# ADAM metallopeptidase domain 17 (ADAM17) in Bos taurus [E1B867]

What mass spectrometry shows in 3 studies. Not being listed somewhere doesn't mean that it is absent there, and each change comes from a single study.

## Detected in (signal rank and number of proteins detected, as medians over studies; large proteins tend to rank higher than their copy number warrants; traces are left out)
- testis; rank 2200 of 4400 (1 study)
- myoblasts; rank 2500 of 4800 (1 study)
- kidney; rank 3400 of 5200 (1 study)